# Mus musculus Amt (Aminomethyltransferase, mitochondrial)

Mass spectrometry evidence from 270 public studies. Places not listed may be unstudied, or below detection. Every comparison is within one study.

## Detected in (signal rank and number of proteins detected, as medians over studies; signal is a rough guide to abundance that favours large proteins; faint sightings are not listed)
  pluripotent stem cells — #420 of 7000 (1 study)
  lacrimal gland — #400 of 1500 (1 study)
  hepatocytes — #920 of 6600 (3 studies, 700 to 1400)
  sperm — #850 of 4200 (3 studies, 510 to 1900)
  kidney tubules — #1000 of 6100 (2 studies, 950 to 1100)
  kidney — #960 of 4800 (28 studies, middle half 670 to 1100)
  primary neurons — #1400 of 9200 (1 study)
  cortical astrocytes — #1200 of 6500 (1 study)
  liver — #1100 of 4800 (89 studies, middle half 900 to 1400)
  embryonic stem cells — #1100 of 4900 (26 studies, middle half 740 to 1600)
  kidney cortex — #680 of 1700 (1 study)
  Paneth cells (Mus musculus with Salmonella enterica) — #1100 of 4600 (1 study)
  submandibular gland — #1100 of 3900 (1 study)
  neural stem cells — #1100 of 4000 (3 studies, 640 to 4400)
  quadriceps muscle — #1000 of 3100 (1 study)
  gastruloids — #1300 of 5000 (1 study)
  Paneth cells — #1300 of 4600 (1 study)
  prostate — #1100 of 3100 (2 studies, 610 to 1500)
  intestinal epithelial cells — #1600 of 7300 (1 study)
  cortical cultures — #1300 of 4200 (1 study)
  intestinal crypts — #1300 of 4100 (1 study)
  pancreas — #1700 of 7000 (3 studies, 1200 to 3300)
  retinal progenitor cells — #1400 of 4700 (1 study)
  astrocytes — #1800 of 6800 (2 studies, 1100 to 2500)
  CGR8 cells — #1700 of 6000 (1 study)
  blastocyst — #1500 of 4400 (3 studies, 740 to 2600)
  Hepa 1-6 cells — #1600 of 4500 (1 study)
  embryo — #1800 of 5700 (1 study)
  subcutaneous adipose tissue — #2200 of 8700 (1 study)
  reprogrammed hepatocytes — #1600 of 3800 (1 study)
  sublingual gland — #1600 of 3900 (1 study)
  cortex — #2100 of 6700 (1 study)
  circle of Willis — #1600 of 4000 (1 study)
  primary hepatocytes — #1900 of 4900 (2 studies, 1200 to 2700)
  head — #2100 of 5800 (1 study)
  microglia — #2600 of 8500 (2 studies, 2500 to 2600)
  pancreatic islets — #2400 of 7200 (4 studies, 1700 to 3300)
  somites — #2400 of 7500 (1 study)
  lens — #1600 of 3200 (1 study)
  posterior presomitic mesoderm — #2600 of 7400 (1 study)
  anterior presomitic mesoderm — #2600 of 7500 (1 study)
  thalamus — #2800 of 8800 (1 study)
  spinal cord stem cell cultures — #2100 of 4900 (1 study)
  cerebellum — #2500 of 6300 (6 studies, 1700 to 3200)
  cortical neurons — #2600 of 6000 (3 studies, 1300 to 3800)
  forebrain — #2900 of 7600 (1 study)
  hypothalamus — #2600 of 6200 (6 studies, 2100 to 3500)
  cortico-hippocampal neurons — #2100 of 4000 (1 study)
  pancreatic epithelial cells — #2600 of 5400 (1 study)
  midbrain — #2500 of 5100 (1 study)
  cerebral cortex — #3000 of 7000 (5 studies, 2000 to 3400)
  large intestine — #3100 of 7300 (1 study)
  cortical cultures (Mus musculus with Human alphaherpesvirus 1) — #2300 of 4100 (1 study)
  kidney glomerulus — #3400 of 8800 (1 study)
  lung — #3200 of 7400 (8 studies, middle half 2800 to 3800)
  retina — #3200 of 6700 (4 studies, 2800 to 5000)
  visceral adipose tissue — #3700 of 8700 (1 study)
  prefrontal cortex — #3100 of 6200 (3 studies, 2200 to 4400)
  proximal colon — #3100 of 5900 (1 study)
  glomerulus — #2900 of 5100 (4 studies, 1200 to 4300)
  stomach — #3600 of 7700 (3 studies, 2700 to 3600)
  brain endothelial cells — #3300 of 6400 (2 studies, 2500 to 4000)
  hippocampus — #3300 of 6600 (13 studies, middle half 3000 to 3900)
  striatum — #3500 of 7200 (4 studies, 1400 to 4400)
  spinal cord — #3000 of 5300 (2 studies, 2000 to 4000)
  brain — #3500 of 6600 (19 studies, middle half 3000 to 3800)
  nucleus accumbens — #3200 of 5400 (1 study)
  hippocampal neurons — #3800 of 7300 (2 studies, 3700 to 4000)
  colon — #4500 of 9400 (2 studies, 3400 to 5500)
  glomeruli — #4600 of 9700 (1 study)
  cardiac outflow tract — #3900 of 6200 (1 study)
  N9 microglia — #3900 of 6300 (1 study)
  colon epithelial cells — #4100 of 6800 (3 studies, 1600 to 4200)
  distal colon — #3900 of 6000 (1 study)
  embryo head — #4400 of 7400 (1 study)
  neuroblastoma tumor — #5100 of 8200 (2 studies, 3100 to 7100)

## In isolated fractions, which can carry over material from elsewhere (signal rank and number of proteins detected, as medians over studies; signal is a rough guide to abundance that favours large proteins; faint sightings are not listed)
  cerebral cortex, synaptosomes — #190 of 8100 (1 study)
  liver, mitochondria — #340 of 2000 (5 studies, 250 to 480)
  kidney, mitochondria — #340 of 1600 (1 study)
  hippocampus, cytosol — #840 of 7800 (1 study)
  cerebral cortex, cytosol — #910 of 8200 (1 study)
  kidney, extracted fraction — #490 of 2300 (1 study)
  liver, nuclear extract — #930 of 6500 (1 study)
  pluripotent stem cells, chromatin — #1000 of 5600 (1 study)
  liver, cytoplasm — #1100 of 6600 (1 study)
  kidney, nuclear extract — #1400 of 7200 (1 study)
  liver, membranes — #1000 of 3500 (1 study)

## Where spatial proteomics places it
  mitochondrion — liver, E14TG2a cells

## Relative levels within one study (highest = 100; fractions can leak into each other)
  liver mitochondria 100, kidney mitochondria 71, heart mitochondria 16, brown adipose tissue mitochondria 7
  kidney 100, liver 70, brain 28
  kidney 100
  blastocyst 100, morula 56, 8-cell embryo 37, late 2-cell embryo 14, down to MII oocytes 9
  kidney 100, liver 89, brain 32
  kidney 100, liver 89, brain 41, large intestine 37, down to lung 20
  dorsal spinal cord 100, dorsal root ganglion 22
  tectum 100, striatum 85, cerebellum 64, septum 60, down to olfactory bulb 42

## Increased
  mouse oocytes and preimplantation embryos; 8-cell embryo vs 4-cell embryo: 3.3-fold (n=3)
  blastocysts from C57BL/6J female x PWK/PhJ male mice, cultured in vitro from 8-cell embryos vs full-grown oocytes of C57BL/6J female mice; blastocyst vs full-grown oocyte: quantified only in Blastocyst (n=2)
  corpus callosum of mice; lysolecithin lesion at 7 dpi vs no injection: 1.8-fold (n=4)
  corpus callosum of mice; lysolecithin lesion at 14 dpi vs no injection: 1.7-fold (n=5)
  46C mouse embryonic stem cells; 2i + LIF medium vs serum + LIF medium: 1.9-fold (n=2)
  kidney of C57BL/6J mice; 4 weeks vs 1 week of age: 1.8-fold (n=10)
  liver of male C57BL/6 mice; NPLC0393 vs no NPLC0393, both with CCl4: 1.3-fold (n=3)
  liver tissue of adult male C57BL/6N mice on a chow diet; IMT vs vehicle, both on a chow diet: 1.6-fold (n=3)
  liver tissue of adult male C57BL/6N mice on a high-fat diet; IMT vs vehicle, both on a high-fat diet: 1.6-fold (n=3)
  ultrapure mitochondria isolated from liver of adult male C57BL/6N mice on a chow diet; IMT vs vehicle, both on a chow diet: 1.5-fold (n=3)
  liver of adult male C57BL/6J mice; Lrrc58 knockdown vs scramble shRNA: 1.4-fold (n=7)
  oocytes isolated from mouse ovaries; postnatal day 15 vs day 10: 4.9-fold (n=6)

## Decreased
  EpCAM+ colonic epithelial cells sorted from distal colon of C57BL/6 mice; wild-type C. rodentium-attached cells (6 dpi) vs uninfected: 1.4-fold (n=3)
  mouse embryonic stem cells (E14TG2a) differentiated towards epiblast-like cells; 48 h of epiblast-like cell induction vs untreated: 2.1-fold (n=4)
  mouse embryonic stem cells (E14TG2a) differentiated towards epiblast-like cells; 72 h of epiblast-like cell induction vs untreated: 2.2-fold (n=4)
  mouse E14Tg2a embryonic stem cells; serum/LIF steady state vs 2iL ground state: 2.4-fold (n=3)
  mouse E14Tg2a embryonic stem cells; epiblast-like stem cells (72 h) vs 2iL ground state: 2.1-fold (n=3)
  mouse E14Tg2a embryonic stem cells; 2iL to serum/LIF for 3 days vs 2iL: 2.1-fold (n=3)
  mouse E14Tg2a embryonic stem cells; 2iL to serum/LIF for 7 days vs 2iL: 2.4-fold (n=3); this study has 2 more such comparisons
  female 1.8 XX mouse embryonic stem cells; XO vs XX wild type: 1.6-fold (n=6)
  epiblast-like cells differentiated for 48 h from mouse J1 embryonic stem cells vs naive mouse J1 embryonic stem cells cultured in 2i/LIF; epiblast-like cells (48 h differentiation) vs naive embryonic stem cells, both wild type: 2.6-fold (n=3)
  mouse embryonic stem cell-derived gastruloids; 48 h vs 0 h: 1.8-fold (n=3)
  mouse embryonic stem cell-derived gastruloids; 72 h vs 0 h: 1.8-fold (n=3)
  mouse embryonic stem cell-derived gastruloids; 96 h vs 0 h: 1.8-fold (n=3)
  mouse embryonic stem cell-derived gastruloids; 120 h vs 0 h: 1.8-fold (n=3)
  intestinal epithelial cells isolated from the colon of mice; wild-type Citrobacter rodentium infection vs uninfected: 1.6-fold (n=2)
  kidney of adult mice; unilateral ureteral obstruction vs sham operation: 4-fold (n=5)
  kidney of mice with hepatocyte-specific Uox deletion and control mice; liver-specific Uox knockout vs control: 1.5-fold (n=6)
  livers of adult female mice after 24 h fasting; hepatocyte Tsc1 knockout with RagA GTP vs wild type: 1.5-fold (n=4)
  liver of mice; Suox knockout vs wild type: 1.7-fold (n=5)
  cytoplasmic fraction of livers from 3-month-old C57BL/6 mice; hepatocyte-specific Atg7 knockout vs control: 1.9-fold
  lung tissue of mice; bleomycin-induced fibrosis at day 28 vs healthy day 0: 1.6-fold (n=4)
  oocytes isolated from mouse ovaries; postnatal day 5 vs day 2: 2.8-fold (n=6)
  pancreas of mice; cerulein-induced acute pancreatitis vs sham: 1.6-fold (n=6)

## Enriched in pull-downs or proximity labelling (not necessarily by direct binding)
  streptavidin pull-downs from mouse embryonic stem cells stably expressing BirA* fusion proteins; BirA*-LSD1 pull-down vs BirA*-NLS, before retinoic acid: 2.1-fold (n=4)
  biotinylated proteins captured from hippocampal CA1 pyramidal neurons of mice; Homer1 intrabody-TurboID vs control TurboID: quantified only in Homer1-TurboID (n=4)

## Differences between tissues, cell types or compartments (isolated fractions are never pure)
  Mus musculus; brain capillary fraction vs whole brain lysate: 2.5-fold higher (n=4)
  Mus musculus; isolated brain endothelial cells vs full brain tissue: 1.6-fold higher (n=4)
  Mus musculus; distal vs proximal colon epithelium: 2.5-fold lower (n=4)
  Mus musculus; dorsal spinal cord vs dorsal root ganglia: 3.9-fold higher (n=6)
  FACS-sorted cells from mouse embryonic stem cell-derived gastruloids; BFP-positive vs reporter-negative cells: 2.6-fold higher (n=3)
  Mus musculus; kidney vs brain: 3.6-fold higher (n=2)
  Mus musculus; kidney vs brain: 3.1-fold higher (n=2)
  Mus musculus nuclear extract; kidney vs liver, ZT4: 1.6-fold lower (n=3)
  Mus musculus mitochondria; liver vs heart: 6.4-fold higher (n=5)
  Mus musculus; liver vs brain: 2.5-fold higher (n=2)
  Mus musculus; liver vs brain: 2.7-fold higher (n=2)
  Mus musculus; lung vs kidney: quantified only in kidney (n=3)
  Mus musculus nuclear extract; lung vs liver, ZT7: 5.3-fold lower (n=3)
  Mus musculus nuclear extract; lung vs liver, ZT10: 15-fold lower (n=3)